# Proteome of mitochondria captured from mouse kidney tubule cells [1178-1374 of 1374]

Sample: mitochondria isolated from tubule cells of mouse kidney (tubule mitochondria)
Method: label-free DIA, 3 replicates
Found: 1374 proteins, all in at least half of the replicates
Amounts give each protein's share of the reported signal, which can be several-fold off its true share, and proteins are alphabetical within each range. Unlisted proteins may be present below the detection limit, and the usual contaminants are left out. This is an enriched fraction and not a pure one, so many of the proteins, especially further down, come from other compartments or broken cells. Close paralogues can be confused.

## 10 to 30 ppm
Adenosylhomocysteinase (Ahcy) [P50247] [known location: cytoplasm and melanosome]
Cullin-associated NEDD8-dissociated protein 1 (Cand1) [Q6ZQ38] [known location: cytoplasm and nucleus]
Platelet glycoprotein 4 (Cd36) [Q08857] [known location: cell membrane and apical cell membrane]
Acidic mammalian chitinase (Chia) [Q91XA9] [known location: secreted and cytoplasm]
ERO1-like protein alpha (Ero1a) [Q8R180] [known location: endoplasmic reticulum and Golgi]
4-galactosyl-N-acetylglucosaminide 3-alpha-L-fucosyltransferase 9 (Fut9) [O88819] [known location: Golgi]
Heat shock protein HSP 90-alpha (Hsp90aa1) [P07901] [known location: nucleus and cytoplasm]
Integrin alpha-1 (Itga1) [Q3V3R4] [known location: membrane]
Mitochondrial transcription rescue factor 1 (Mtres1) [Q9CQF4] [known location: mitochondrion]
Unconventional myosin-Id (Myo1d) [Q5SYD0] [known location: cytoplasm and perikaryon]
Equilibrative nucleoside transporter 3 (Slc29a3) [Q99P65] [known location: lysosome and late endosome membrane]
Solute carrier family 2, facilitated glucose transporter member 9 (Slc2a9) [Q3T9X0] [known location: basolateral cell membrane and apical cell membrane]
Protein O-mannosyl-transferase TMTC3 (Tmtc3) [Q8BRH0] [known location: membrane and endoplasmic reticulum]

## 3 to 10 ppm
ABC-type oligopeptide transporter ABCB9 (Abcb9) [Q9JJ59] [known location: lysosome]
ATP-binding cassette sub-family C member 2 (Abcc2) [Q8VI47] [known location: apical cell membrane]
Lysophosphatidylserine lipase ABHD12 (Abhd12) [Q99LR1] [known location: endoplasmic reticulum and mitochondrion]
Cytoplasmic aconitate hydratase (Aco1) [P28271] [known location: cytoplasm and cytosol]
N-acyl-aromatic-L-amino acid amidohydrolase (carboxylate-forming) (Acy3) [Q91XE4] [known location: apical cell membrane and cytoplasm]
Mitochondrial inner membrane m-AAA protease component AFG3L1 (Afg3l1) [Q920A7] [known location: mitochondrion]
Allograft inflammatory factor 1-like (Aif1l) [Q9EQX4] [known location: cytoplasm and cytoskeleton]
Aldo-keto reductase family 1 member B1 (Akr1b1) [P45376] [known location: cytoplasm]
Cytosolic 10-formyltetrahydrofolate dehydrogenase (Aldh1l1) [Q8R0Y6] [known location: cytoplasm and cytosol]
Mitochondrial 10-formyltetrahydrofolate dehydrogenase (Aldh1l2) [Q8K009] [known location: mitochondrion]
Anoctamin-6 (Ano6) [Q6P9J9] [known location: cell membrane]
Rho GTPase-activating protein 1 (Arhgap1) [Q5FWK3] [known location: cytoplasm]
Rho GDP-dissociation inhibitor 1 (Arhgdia) [Q99PT1] [known location: cytoplasm]
Actin-related protein 2/3 complex subunit 2 (Arpc2) [Q9CVB6] [known location: cytoplasm and cytoskeleton]
Actin-related protein 2/3 complex subunit 4 (Arpc4) [P59999] [known location: cytoplasm and cytoskeleton]
Splicing regulator ARVCF (Arvcf) [P98203] [known location: cell junction and adherens junction]
V-type proton ATPase 116 kDa subunit a 2 (Atp6v0a2) [P15920] [known location: cell membrane and endosome membrane]
Probable phospholipid-transporting ATPase IIA (Atp9a) [O70228] [known location: early endosome membrane and recycling endosome membrane]
B-cell receptor-associated protein 31 (Bcap31) [Q61335] [known location: endoplasmic reticulum]
Complement C3 (C3) [P01027] [known location: secreted and cell surface]
Carbonic anhydrase 2 (Ca2) [P00920] [known location: cytoplasm and cell membrane]
T-complex protein 1 subunit gamma (Cct3) [P80318] [known location: cytoplasm]
T-complex protein 1 subunit theta (Cct8) [P42932] [known location: cytoplasm and cytoskeleton]
Cingulin-like protein 1 (Cgnl1) [Q6AW69] [known location: cell junction and tight junction]
Chitinase domain-containing protein 1 (Chid1) [Q922Q9] [known location: secreted and lysosome]
Cytoskeleton-associated protein 4 (Ckap4) [Q8BMK4] [known location: endoplasmic reticulum and cell membrane]
Battenin (Cln3) [Q61124] [known location: lysosome and late endosome]
Bis(monoacylglycero)phosphate synthase CLN5 (Cln5) [Q3UMW8] [known location: lysosome and membrane]
Clusterin (Clu) [Q06890] [known location: secreted and nucleus]
Cordon-bleu protein-like 1 (Cobll1) [Q3UMF0]
Coatomer subunit alpha (Copa) [Q8CIE6] [known location: cytoplasm and Golgi]
Coenzyme Q-binding protein COQ10 homolog B, mitochondrial (Coq10a) [A0A1W2P7J1]
Ceruloplasmin (Cp) [Q61147] [known location: secreted]
Lambda-crystallin homolog (Cryl1) [Q99KP3] [known location: cytoplasm]
DnaJ homolog subfamily A member 2 (Dnaja2) [Q9QYJ0] [known location: membrane]
Deoxyribonuclease-2-alpha (Dnase2) [P56542] [known location: lysosome]
Endothelin-converting enzyme 1 (Ece1) [Q4PZA2] [known location: cell membrane]
Bis(5'-adenosyl)-triphosphatase enpp4 (Enpp4) [Q8BTJ4] [known location: cell membrane]
Glycerophosphocholine cholinephosphodiesterase ENPP6 (Enpp6) [Q8BGN3] [known location: cell membrane]
Mammalian ependymin-related protein 1 (Epdr1) [Q99M71] [known location: lysosome and secreted]
Fatty-acid amide hydrolase 1 (Faah) [O08914] [known location: endoplasmic reticulum and Golgi]
Protein FAM3C (Fam3c) [Q91VU0] [known location: secreted and cytoplasmic vesicle]
FERM, ARHGEF and pleckstrin domain-containing protein 1 (Farp1) [F8VPU2] [known location: cell membrane and synapse]
Fibronectin (Fn1) [P11276] [known location: secreted and extracellular space]
Folate receptor alpha (Folr1) [P35846] [known location: cell membrane and apical cell membrane]
Polypeptide N-acetylgalactosaminyltransferase 1 (Galnt1) [O08912] [known location: Golgi and secreted]
Stalled ribosome sensor GCN1 (Gcn1) [E9PVA8] [known location: cytoplasm]
Lysophospholipase D GDPD3 (Gdpd3) [Q99LY2] [known location: membrane and cytoplasm]
Beta-galactosidase-1-like protein 2 (Glb1l2) [Q3UPY5] [known location: secreted]
Guanine nucleotide-binding protein G(I)/G(S)/G(T) subunit beta-1 (Gnb1) [P62874]
Golgin subfamily A member 2 (Golga2) [Q921M4] [known location: Golgi and endoplasmic reticulum]
Golgin subfamily A member 5 (Golga5) [Q9QYE6] [known location: Golgi]
Glutathione S-transferase P 1 (Gstp1) [P19157] [known location: cytoplasm and mitochondrion]
H-2 class I histocompatibility antigen, Q10 alpha chain (H2-Q10) [P01898] [known location: membrane]
HCLS1-associated protein X-1 (Hax1) [O35387] [known location: mitochondrion and endoplasmic reticulum]
5'-deoxynucleotidase HDDC2 (Hddc2) [Q3SXD3]
Homogentisate 1,2-dioxygenase (Hgd) [O09173]
Cation-independent mannose-6-phosphate receptor (Igf2r) [Q07113] [known location: Golgi and endosome membrane]
Immunoglobulin kappa variable 1-117 (Igkv1-117) [A0A140T8M0]
Iron-sulfur cluster assembly 1 homolog, mitochondrial (Isca1) [Q9D924] [known location: mitochondrion]
Integrin alpha-3 (Itga3) [Q62470] [known location: cell membrane and cell projection]
Neural cell adhesion molecule L1 (L1cam) [P11627] [known location: cell membrane and cell projection]
Laminin subunit alpha-5 (Lama5) [Q61001] [known location: secreted and extracellular space]
L-lactate dehydrogenase A chain (Ldha) [P06151] [known location: cytoplasm]
Lipase maturation factor 2 (Lmf2) [Q8C3X8] [known location: endoplasmic reticulum]
Lipopolysaccharide-responsive and beige-like anchor protein (Lrba) [Q9ESE1] [known location: cell membrane and endoplasmic reticulum]
Prolow-density lipoprotein receptor-related protein 1 (Lrp1) [Q91ZX7] [known location: cell membrane and membrane]
Leucine-rich repeat-containing protein 19 (Lrrc19) [Q8BZT5] [known location: membrane]
Putative RNA-binding protein Luc7-like 2 (Luc7l2) [Q7TNC4] [known location: nucleus and nucleoplasm]
Molybdenum cofactor biosynthesis protein 1 (Mocs1) [Q5RKZ7]
Small ribosomal subunit protein uS10m (Mrps10) [Q80ZK0] [known location: mitochondrion]
Peptide chain release factor 1-like, mitochondrial (Mtrf1l) [Q8BJU9] [known location: mitochondrion]
Myosin-10 (Myh10) [Q61879] [known location: cell projection and lamellipodium]
Unconventional myosin-XVIIIa (Myo18a) [Q9JMH9] [known location: Golgi and cytoplasm]
Unconventional myosin-VIIb (Myo7b) [Q99MZ6] [known location: cytoplasm and cytoskeleton]
N-acetylglucosamine-1-phosphodiester alpha-N-acetylglucosaminidase (Nagpa) [Q8BJ48] [known location: Golgi]
Nicastrin (Ncstn) [P57716] [known location: membrane and cytoplasmic vesicle membrane]
Nidogen-1 (Nid1) [P10493] [known location: secreted and extracellular space]
NIF3-like protein 1 (Nif3l1) [Q9EQ80] [known location: cytoplasm and nucleus]
Puromycin-sensitive aminopeptidase (Npepps) [Q11011] [known location: cytoplasm and cytosol]
Odorant-binding protein 1a (Obp1a) [Q9D3H2] [known location: secreted]
Protein OS-9 (Os9) [Q8K2C7] [known location: endoplasmic reticulum]
Prolyl 3-hydroxylase 2 (P3h2) [Q8CG71] [known location: endoplasmic reticulum and sarcoplasmic reticulum]
Bifunctional phosphoribosylaminoimidazole carboxylase/phosphoribosylaminoimidazole succinocarboxamide synthetase (Paics) [Q9DCL9]
Bifunctional 3'-phosphoadenosine 5'-phosphosulfate synthase 2 (Papss2) [O88428]
Phosphoenolpyruvate carboxykinase, cytosolic [GTP] (Pck1) [Q9Z2V4] [known location: cytoplasm and cytosol]
Programmed cell death 6-interacting protein (Pdcd6ip) [Q9WU78] [known location: cytoplasm and cytosol]
Peroxisomal ATPase PEX6 (Pex6) [Q99LC9] [known location: cytoplasm and cytosol]
ATP-dependent 6-phosphofructokinase, liver type (Pfkl) [P12382] [known location: cytoplasm]
CDP-diacylglycerol--glycerol-3-phosphate 3-phosphatidyltransferase, mitochondrial (Pgs1) [Q8BHF7] [known location: mitochondrion]
Phosphatidylinositol glycan anchor biosynthesis, class G (Pigg) [D3Z3Y1]
Pyruvate kinase PKM (Pkm) [P52480] [known location: cytoplasm and nucleus]
Plakophilin-4 (Pkp4) [Q68FH0] [known location: cell junction and desmosome]
Urokinase-type plasminogen activator (Plau) [P06869] [known location: secreted]
Pleckstrin homology domain-containing family A member 6 (Plekha6) [Q7TQG1]
Plexin domain-containing protein 2 (Plxdc2) [Q9DC11] [known location: membrane]
Prominin-1 (Prom1) [O54990] [known location: apical cell membrane and cell projection]
N-acetyltaurine hydrolase (Pter) [Q60866] [known location: cytoplasm and cytosol]
Receptor-type tyrosine-protein phosphatase kappa (Ptprk) [P35822] [known location: membrane]
Ras-related protein Rab-8A (Rab8a) [P55258] [known location: cell membrane and Golgi]
RCC1-like G exchanging factor-like protein (Rcc1l) [Q9CYF5] [known location: mitochondrion]
Ribonuclease 4 (Rnase4) [Q9JJH1] [known location: secreted]
Small ribosomal subunit protein uS3 (Rps3) [P62908] [known location: cytoplasm and nucleus]
Mitochondrial mRNA pseudouridine synthase Rpusd3 (Rpusd3) [Q14AI6] [known location: mitochondrion]
Ras-related protein R-Ras2 (Rras2) [P62071] [known location: cell membrane and Golgi]
Translocation protein SEC63 homolog (Sec63) [Q8VHE0] [known location: endoplasmic reticulum]
Protein adenylyltransferase SelO, mitochondrial (Selenoo) [Q9DBC0] [known location: mitochondrion]
Semaphorin-4D (Sema4d) [O09126] [known location: cell membrane]
Ileal sodium/bile acid cotransporter (Slc10a2) [P70172] [known location: membrane]
Mitochondrial adenyl nucleotide antiporter SLC25A23 (Slc25a23) [Q6GQS1] [known location: mitochondrion]
Solute carrier family 35 member F6 (Slc35f6) [Q8VE96] [known location: mitochondrion and lysosome]
Sodium/hydrogen exchanger 3 (Slc9a3) [G3X939] [known location: apical cell membrane and cell membrane]
Synaptosomal-associated protein 23 (Snap23) [O09044] [known location: cell membrane and synapse]
Synaptosomal-associated protein 47 (Snap47) [Q8R570] [known location: endomembrane system and cytoplasm]
Sorbin and SH3 domain-containing protein 1 (Sorbs1) [Q62417] [known location: cell junction and adherens junction]
Signal recognition particle receptor subunit beta (Srprb) [P47758] [known location: endoplasmic reticulum]
Serine/threonine-protein kinase 11-interacting protein (Stk11ip) [Q3TAA7] [known location: cytoplasm]
Syntaxin-16 (Stx16) [Q8BVI5] [known location: Golgi]
Syntaxin-8 (Stx8) [O88983] [known location: membrane]
Syntaxin-binding protein 3 (Stxbp3) [Q60770] [known location: cytoplasm and cytosol]
Tumor-associated calcium signal transducer 2 (Tacstd2) [Q8BGV3] [known location: membrane]
Transferrin receptor protein 1 (Tfrc) [Q62351] [known location: cell membrane and melanosome]
Protein-glutamine gamma-glutamyltransferase 2 (Tgm2) [P21981] [known location: cytoplasm and cytosol]
Trans-Golgi network integral membrane protein 1 (Tgoln1/Tgoln2) [Q62313] [known location: cell membrane and Golgi]
Thrombospondin-1 (Thbs1) [P35441] [known location: secreted and cell surface]
Protein THEM6 (Them6) [Q80ZW2] [known location: secreted]
Threonine synthase-like 1 (Thnsl1) [Q8BH55]
Complex I assembly factor TIMMDC1, mitochondrial (Timmdc1) [Q8BUY5] [known location: mitochondrion]
Metalloproteinase inhibitor 3 (Timp3) [P39876] [known location: secreted and extracellular space]
Tubulointerstitial nephritis antigen-like (Tinag) [Q9WUR0]
Triokinase/FMN cyclase (Tkfc) [Q8VC30]
Transketolase (Tkt) [P40142]
Talin-2 (Tln2) [Q71LX4] [known location: cytoplasm and cell junction]
Transmembrane protein 168 (Tmem168) [Q91VX9] [known location: nucleus]
Transmembrane protein 192 (Tmem192) [Q9CXT7] [known location: lysosome and late endosome]
Two pore calcium channel protein 1 (Tpcn1) [Q9EQJ0] [known location: lysosome and endosome membrane]
Tropomyosin 3, related sequence 7 (Tpm3-rs7) [D3Z2H9]
tRNA methyltransferase 10 homolog C (Trmt10c) [Q3UFY8] [known location: mitochondrion]
Splicing factor U2AF 35 kDa subunit (U2af1) [Q9D883] [known location: nucleus]
Utrophin (Utrn) [E9Q6R7]
Synaptobrevin homolog YKT6 (Ykt6) [Q9CQW1] [known location: cytoplasm and cytosol]
14-3-3 protein beta/alpha (Ywhab) [Q9CQV8] [known location: cytoplasm and melanosome]

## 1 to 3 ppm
Alpha-actinin-1 (Actn1) [Q7TPR4] [known location: cytoplasm and cytoskeleton]
Uncharacterized aarF domain-containing protein kinase 5 (Adck5) [Q80V03] [known location: membrane]
Brefeldin A-inhibited guanine nucleotide-exchange protein 1 (Arfgef1) [G3X9K3] [known location: cytoplasm and perinuclear region]
Neutral ceramidase (Asah2) [Q9JHE3] [known location: cell membrane and membrane raft]
Carbonic anhydrase 12 (Ca12) [Q8CI85] [known location: membrane and cell membrane]
Calmin (Clmn) [Q8C5W0] [known location: membrane and cytoplasm]
Cytochrome P450 2E1 (Cyp2e1) [Q05421] [known location: endoplasmic reticulum and microsome membrane]
Destrin (Dstn) [Q9R0P5]
Epidermal growth factor receptor (Egfr) [Q01279] [known location: cell membrane and endoplasmic reticulum]
Endoplasmic reticulum membrane protein complex subunit 7 (Emc7) [Q9EP72] [known location: endoplasmic reticulum]
FERM, ARHGEF and pleckstrin domain-containing protein 2 (Farp2) [Q91VS8]
Flotillin-2 (Flot2) [Q60634] [known location: cell membrane and membrane]
Golgi-specific brefeldin A-resistance guanine nucleotide exchange factor 1 (Gbf1) [Q6DFZ1] [known location: Golgi and endoplasmic reticulum]
Serine protease hepsin (Hpn) [O35453] [known location: apical cell membrane and cell membrane]
Uncharacterized protein KIAA2013 (Kiaa2013) [Q91X21] [known location: membrane]
Laminin subunit beta-2 (Lamb2) [Q61292] [known location: secreted and extracellular space]
Lysozyme C-1 (Lyz1) [P17897] [known location: secreted]
Core histone macro-H2A.1 (Macroh2a1) [Q9QZQ8] [known location: nucleus and chromosome]
GATOR2 complex protein MIOS (Mios) [Q8VE19] [known location: lysosome]
Serine/threonine-protein kinase mTOR (Mtor) [Q9JLN9] [known location: lysosome and endoplasmic reticulum]
Nck-associated protein 1 (Nckap1) [P28660] [known location: cell membrane and cell projection]
Phenylalanine-4-hydroxylase (Pah) [P16331]
Peroxisomal ATPase PEX1 (Pex1) [Q5BL07] [known location: cytoplasm and cytosol]
Peroxisome biogenesis factor 10 (Pex10) [B1AUE5] [known location: peroxisome]
26S proteasome non-ATPase regulatory subunit 2 (Psmd2) [Q8VDM4]
Receptor-type tyrosine-protein phosphatase F (Ptprf) [A2A8L5] [known location: membrane]
Sulfate anion transporter 1 (Slc26a1) [P58735] [known location: cell membrane and basolateral cell membrane]
Sodium-independent sulfate anion transporter (Slc26a11) [Q80ZD3] [known location: cell membrane and lysosome]
Syntaxin-binding protein 2 (Stxbp2) [Q64324]
Transducin beta-like protein 2 (Tbl2) [Q9R099]
Tight junction protein 1 (Tjp1) [P39447] [known location: cell membrane and cell junction]
Villin-like protein (Vill) [Q91YD6]

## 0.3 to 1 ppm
Alpha-amylase 1 (Amy1) [P00687] [known location: secreted]
Collagen alpha-1(XIV) chain (Col14a1) [Q80X19] [known location: secreted and extracellular space]
EMILIN-1 (Emilin1) [Q99K41] [known location: secreted and extracellular space]
Heterogeneous nuclear ribonucleoprotein A1 (Hnrnpa1) [P49312] [known location: nucleus and cytoplasm]
Insulin-like growth factor-binding protein 2 (Igfbp2) [P47877] [known location: secreted]
Inositol 1,4,5-trisphosphate-gated calcium channel ITPR2 (Itpr2) [Q9Z329] [known location: endoplasmic reticulum and cytoplasmic vesicle]
Unconventional myosin-XIX (Myo19) [Q5SV80] [known location: mitochondrion and cytoplasm]
Retinol dehydrogenase 11 (Rdh11) [Q9QYF1] [known location: endoplasmic reticulum]
Nucleoporin SEH1 (Seh1l) [Q8R2U0] [known location: chromosome and centromere]
Solute carrier family 22 member 4 (Slc22a4) [Q9Z306] [known location: apical cell membrane and mitochondrion]